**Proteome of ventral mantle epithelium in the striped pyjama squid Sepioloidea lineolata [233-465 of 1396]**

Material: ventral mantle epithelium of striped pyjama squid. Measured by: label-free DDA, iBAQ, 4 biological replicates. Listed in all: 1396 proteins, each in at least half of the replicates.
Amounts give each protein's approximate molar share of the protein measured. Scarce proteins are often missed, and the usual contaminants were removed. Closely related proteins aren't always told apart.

Rank	Id	Description	Amount (%)	Found in
233	m.20261		0.025	4/4
234	m.31742	Tubulin beta chain	0.025	4/4
235	m.45087	Alpha-crystallin A chain	0.025	4/4
236	m.38966	Four and a half LIM domains protein 2	0.025	4/4
237	m.36356	Basement membrane-specific heparan sulfate proteoglycan core protein	0.025	4/4
238	m.31551	Ubiquitin-40S ribosomal protein S27a	0.024	4/4
239	m.26881	Peroxiredoxin-5, mitochondrial	0.024	4/4
240	m.55902	Laminin subunit gamma-1	0.024	4/4
241	m.24073	Ubiquitin-conjugating enzyme E2 L3	0.024	4/4
242	m.11830	Adenosylhomocysteinase A	0.024	4/4
243	m.50223		0.024	4/4
244	m.48233	Phosphate-regulating neutral endopeptidase	0.024	4/4
245	m.15942	ATP synthase subunit O, mitochondrial	0.024	4/4
246	m.26248	Protein usf	0.023	4/4
247	m.31717	Protein-L-isoaspartate(D-aspartate) O-methyltransferase	0.023	4/4
248	m.24743	Actin-related protein 2/3 complex subunit 4	0.023	4/4
249	m.17689	Argininosuccinate synthase	0.023	4/4
250	m.40681	Inorganic pyrophosphatase	0.023	4/4
251	m.23177	Kunitz-type serine protease inhibitor Vur-KIn	0.023	4/4
252	m.38982	Titin homolog {ECO:0000303	0.023	4/4
253	m.45555	Flotillin-1	0.023	4/4
254	m.11895	Arginase-1	0.022	4/4
255	TRINITY_DN58993_c0_g1_i1_frame_2_orf_6		0.022	4/4
256	m.22605	Adenylyl cyclase-associated protein 2	0.022	4/4
257	m.55368		0.022	4/4
258	m.37312	Myosin heavy chain, non-muscle	0.022	4/4
259	m.14553	Sideroflexin-2	0.022	4/4
260	m.44913		0.022	4/4
261	m.22027	Phosphoglucomutase-1	0.021	4/4
262	m.11547		0.021	4/4
263	m.22639	Universal stress protein Mb2028c	0.021	3/4
264	m.44076	70 kDa neurofilament protein	0.021	4/4
265	m.12703	ATP synthase-coupling factor 6, mitochondrial	0.021	4/4
266	m.37555	Annexin A4	0.021	4/4
267	m.26029	Syntenin-1	0.021	4/4
268	m.42030	Ras-related protein Rab-2	0.02	4/4
269	m.24086	60S acidic ribosomal protein P1	0.02	3/4
270	m.46611	Heterogeneous nuclear ribonucleoproteins A2/B1	0.02	4/4
271	m.25558	Twitchin {ECO:0000303	0.02	4/4
272	m.24287		0.02	4/4
273	m.43384	78 kDa glucose-regulated protein	0.02	4/4
274	m.30550	Protein NipSnap homolog 2	0.019	4/4
275	m.28546	Protein SET	0.019	4/4
276	m.41753	Major vault protein {ECO:0000312	0.019	4/4
277	m.2175	40S ribosomal protein S18	0.019	4/4
278	m.45276	Polypyrimidine tract-binding protein 2	0.019	4/4
279	m.22083	4-hydroxybutyrate coenzyme A transferase	0.019	4/4
280	m.34947	Caspase-7	0.019	4/4
281	m.45412	PDZ and LIM domain protein Zasp	0.019	4/4
282	m.43904	LIM and SH3 domain protein Lasp	0.019	4/4
283	m.36400	Peptidyl-prolyl cis-trans isomerase B	0.019	4/4
284	m.33214		0.019	4/4
285	TRINITY_DN64430_c0_g2_i1_frame_5_orf_1		0.019	3/4
286	m.27855	Neuronal acetylcholine receptor subunit alpha-10	0.018	4/4
287	m.31497	Aspartyl aminopeptidase	0.018	4/4
288	m.18887	Methylmalonic aciduria and homocystinuria type C protein	0.018	4/4
289	m.18877	Opioid growth factor receptor-like protein 1	0.018	4/4
290	m.50507		0.017	4/4
291	m.17647	Retinal dehydrogenase 2	0.017	4/4
292	m.46036	Smoothelin-like protein 1	0.017	4/4
293	m.28745	Peptidyl-prolyl cis-trans isomerase	0.017	4/4
294	m.28571	Guanine nucleotide-binding protein G(q) subunit alpha	0.017	4/4
295	m.37820	Ferritin-1, chloroplastic	0.017	4/4
296	m.21162	Adenosine deaminase	0.017	4/4
297	m.47900		0.017	4/4
298	m.4089	Carbonyl reductase	0.017	4/4
299	m.26205	Ornithine aminotransferase, mitochondrial	0.017	4/4
300	m.27702	Myoferlin	0.017	4/4
301	m.29460	Ras-related C3 botulinum toxin substrate 1	0.016	4/4
302	m.50217		0.016	4/4
303	m.23406	Blastula protease 10	0.016	4/4
304	m.27854	Universal stress protein A-like protein	0.016	4/4
305	m.41594	Heat shock protein HSP 90-alpha 1	0.016	4/4
306	m.8627	Monothiol glutaredoxin-S6	0.016	4/4
307	m.46440		0.016	4/4
308	m.40653	Periostin	0.016	4/4
309	m.31856	Serine/arginine-rich splicing factor 7	0.016	3/4
310	m.23579	Peptidyl-prolyl cis-trans isomerase FKBP1A	0.016	4/4
311	m.46636		0.015	4/4
312	m.2171	Neurexin-1	0.015	4/4
313	m.27161	NADP-dependent malic enzyme, mitochondrial	0.015	4/4
314	m.22907	Calpain-9	0.015	4/4
315	m.26606	Translationally-controlled tumor protein homolog	0.015	4/4
316	m.16258	Sodium/potassium-transporting ATPase subunit beta-1	0.015	4/4
317	m.25399	Adenosine kinase	0.015	4/4
318	m.34099		0.015	4/4
319	m.32836		0.015	4/4
320	m.50497		0.015	4/4
321	m.45480	Microtubule-associated protein futsch	0.014	4/4
322	m.43264	Ras-related protein Rab-7a	0.014	4/4
323	TRINITY_DN40394_c0_g1_i1_frame_4_orf_1	Calpain-5	0.014	3/4
324	m.54400	Superoxide dismutase	0.014	4/4
325	m.23212	Vinculin	0.014	4/4
326	m.50219		0.014	4/4
327	m.46481	Arginine--tRNA ligase, cytoplasmic	0.014	4/4
328	m.23960	GTP-binding nuclear protein Ran	0.014	4/4
329	m.15062	Xaa-Pro aminopeptidase 1	0.014	4/4
330	m.50709	Sodium/potassium-transporting ATPase subunit alpha	0.014	4/4
331	m.30518	Pantetheinase	0.014	4/4
332	m.52629	Superoxide dismutase	0.014	4/4
333	m.41633	Rho GDP-dissociation inhibitor 2	0.014	4/4
334	m.49087	Chitotriosidase-1	0.013	4/4
335	m.19216		0.013	4/4
336	m.30427	40S ribosomal protein S15a	0.013	4/4
337	m.57639	Basement membrane-specific heparan sulfate proteoglycan core protein	0.013	4/4
338	m.27299	Calumenin	0.013	4/4
339	m.18697	Neurofascin	0.013	4/4
340	m.5267		0.013	4/4
341	m.28450	Sarcoplasmic calcium-binding proteins I, III, and IV	0.013	4/4
342	m.7685	40S ribosomal protein S7	0.013	4/4
343	m.37578	Heat shock cognate 71 kDa protein	0.013	4/4
344	m.34013	NADH-cytochrome b5 reductase 3	0.013	4/4
345	m.22452	ATP synthase subunit g, mitochondrial	0.013	4/4
346	TRINITY_DN62254_c0_g1_i1_frame_4_orf_5		0.013	2/4
347	m.30239	Myelin expression factor 2	0.013	4/4
348	m.23922	Dihydrolipoyllysine-residue acetyltransferase component of pyruvate dehydrogenase complex, mitochondrial	0.013	4/4
349	m.44655		0.013	4/4
350	m.36328	O-methyltransferase MdmC	0.012	4/4
351	m.33882	Alpha-aminoadipic semialdehyde dehydrogenase	0.012	4/4
352	m.34348		0.012	3/4
353	m.38029	Glutamine--fructose-6-phosphate aminotransferase	0.012	4/4
354	m.60520		0.012	4/4
355	m.19145	40S ribosomal protein S3	0.012	4/4
356	m.50320	LIM domain-containing protein 2	0.012	4/4
357	m.21015	Calcium-binding mitochondrial carrier protein Aralar1	0.012	4/4
358	m.42430	Pterin-4-alpha-carbinolamine dehydratase 2	0.012	4/4
359	m.17417	Glutathione S-transferase	0.012	4/4
360	m.49144	Ras-related protein Rab-5B	0.012	4/4
361	m.10317	Fructose-1,6-bisphosphatase isozyme 2	0.012	4/4
362	m.21104	Elongation factor 1-delta	0.012	4/4
363	m.24846	Mitochondrial-processing peptidase subunit beta	0.012	4/4
364	m.50390	Neurotrypsin	0.012	4/4
365	m.12668	Ganglioside GM2 activator	0.012	4/4
366	m.29155	Glycogen phosphorylase, brain form	0.012	4/4
367	m.15243	ADP-ribose pyrophosphatase, mitochondrial	0.012	4/4
368	m.41761		0.012	4/4
369	m.42681	Lethal(2) giant larvae protein homolog 2	0.012	4/4
370	m.18737	Transaldolase	0.012	4/4
371	m.46783	Guanine nucleotide-binding protein G(I)/G(S)/G(O) subunit gamma-12	0.012	4/4
372	m.42885	1-phosphatidylinositol 4,5-bisphosphate phosphodiesterase eta-2	0.011	4/4
373	m.1729	Laminin subunit beta-1	0.011	4/4
374	m.29791	cAMP-dependent protein kinase regulatory subunit	0.011	4/4
375	m.20216	60S ribosomal protein L9	0.011	4/4
376	m.61864	Calpain-5	0.011	4/4
377	m.50499		0.011	4/4
378	m.2170		0.011	4/4
379	m.39468	40S ribosomal protein S10	0.011	4/4
380	m.35180	Ras-related protein Rab-10	0.011	4/4
381	m.9641	Heterogeneous nuclear ribonucleoprotein A1	0.011	4/4
382	m.10819	Probable pyruvate dehydrogenase E1 component subunit alpha, mitochondrial	0.011	4/4
383	m.50220		0.011	4/4
384	m.12334	Heterogeneous nuclear ribonucleoproteins A2/B1	0.011	4/4
385	m.23985	60S acidic ribosomal protein P2	0.011	4/4
386	m.38518	14 kDa phosphohistidine phosphatase	0.011	4/4
387	m.18481	Laminin subunit beta-2	0.011	4/4
388	m.53559	Calpain-5	0.011	4/4
389	m.22945	ELAV-like protein 1	0.01	4/4
390	m.439	Protein casc4	0.01	3/4
391	m.50227		0.01	4/4
392	m.9110	Mechanosensory protein 2	0.01	4/4
393	m.57109		0.01	3/4
394	m.34695	Ubiquitin-like modifier-activating enzyme 1	0.01	4/4
395	m.50491		0.01	4/4
396	m.42315	High mobility group protein B3	0.01	4/4
397	m.36742	Mannose-6-phosphate isomerase	0.01	4/4
398	m.21559	Calpain-B	0.01	3/4
399	m.49894	Titin	0.01	4/4
400	m.49899	Titin	0.01	3/4
401	m.24162	Dihydrolipoyl dehydrogenase, mitochondrial	0.01	4/4
402	m.30084	Heterogeneous nuclear ribonucleoprotein H2	0.01	4/4
403	m.34134	Reticulon-4	0.01	4/4
404	m.41481	Lysosomal protective protein	0.01	4/4
405	m.26049	D-beta-hydroxybutyrate dehydrogenase, mitochondrial	0.01	4/4
406	m.33210		0.0099	4/4
407	m.20910		0.0099	4/4
408	m.58379		0.0099	4/4
409	m.19054	Transitional endoplasmic reticulum ATPase	0.0099	4/4
410	m.57539	Carbonic anhydrase 14	0.0098	4/4
411	m.34088	F-actin-capping protein subunit alpha	0.0098	4/4
412	m.3952	Actin-related protein 2/3 complex subunit 5-like protein	0.0098	4/4
413	m.29884	ATP synthase subunit gamma, mitochondrial	0.0097	4/4
414	m.36124	N(G),N(G)-dimethylarginine dimethylaminohydrolase 1	0.0097	4/4
415	m.36380	Betaine--homocysteine S-methyltransferase 1	0.0096	4/4
416	m.19262	Heterogeneous nuclear ribonucleoprotein A1	0.0096	4/4
417	m.28568	60S ribosomal protein L17	0.0096	4/4
418	m.46873		0.0095	4/4
419	m.5570	Profilin-1B	0.0095	3/4
420	m.49775	Alpha-centractin	0.0095	4/4
421	m.3206		0.0094	2/4
422	m.23747	Nidogen-1	0.0094	4/4
423	TRINITY_DN21005_c0_g1_i1_frame_5_orf_2		0.0094	4/4
424	m.38228	Calcium/calmodulin-dependent protein kinase type II delta chain	0.0093	4/4
425	m.39453	Peroxisome assembly factor 2	0.0092	3/4
426	m.50229		0.0091	4/4
427	m.30762		0.0091	4/4
428	m.36549	Acidic mammalian chitinase	0.009	4/4
429	m.19436	Inositol monophosphatase 1	0.009	4/4
430	m.14926	Carboxypeptidase E	0.0089	4/4
431	m.50228		0.0089	4/4
432	m.40156	Echinoderm microtubule-associated protein-like 1	0.0089	4/4
433	m.33133	3-ketoacyl-CoA thiolase, mitochondrial	0.0088	4/4
434	m.50193		0.0088	4/4
435	m.54059	Poly(U)-specific endoribonuclease-C	0.0087	4/4
436	m.56819		0.0087	3/4
437	m.32411	Alpha-aminoadipic semialdehyde synthase, mitochondrial	0.0087	4/4
438	m.20318		0.0087	4/4
439	m.28249	Probable methylmalonate-semialdehyde dehydrogenase	0.0086	4/4
440	m.30599	Poly(ADP-ribose) glycohydrolase ARH3	0.0086	4/4
441	m.41329	Titin	0.0085	4/4
442	m.44900	Titin	0.0085	2/4
443	m.38970	von Willebrand factor A domain-containing protein 7	0.0085	4/4
444	m.10328	Ras-related protein Rab-10	0.0085	4/4
445	m.33384	Tubulin polymerization-promoting protein family member 3	0.0083	4/4
446	m.32849	60S ribosomal protein L24	0.0082	3/4
447	m.25454	Hydroxyacyl-coenzyme A dehydrogenase, mitochondrial	0.0082	4/4
448	m.43663	Titin	0.0082	4/4
449	m.18127	Laminin subunit alpha-1	0.0081	4/4
450	m.14469	Actin-related protein 2	0.0081	4/4
451	m.8175	Ras suppressor protein 1	0.0081	4/4
452	m.30905	Fructose-bisphosphate aldolase	0.0081	4/4
453	TRINITY_DN18792_c0_g1_i1_frame_3_orf_3	GMP reductase 2 {ECO:0000255	0.008	2/4
454	m.39596	Eukaryotic initiation factor 4A-II	0.008	4/4
455	m.43065	Carbonic anhydrase 2	0.008	3/4
456	m.45435	Actin-related protein 3	0.008	4/4
457	m.52902	Collagen alpha-4(VI) chain	0.0079	4/4
458	m.7545	Acyl-protein thioesterase 1	0.0079	3/4
459	m.18244	Nicotinamide phosphoribosyltransferase	0.0079	4/4
460	m.5772	Proteasome subunit beta type-3	0.0078	4/4
461	m.23852	Heterogeneous nuclear ribonucleoproteins A2/B1	0.0078	4/4
462	m.24897	Cytochrome b-c1 complex subunit 7	0.0078	3/4
463	m.38117	Acidic leucine-rich nuclear phosphoprotein 32 family member E	0.0078	4/4
464	m.41815	Tensin-1	0.0077	4/4
465	m.34448	40S ribosomal protein S17	0.0076	3/4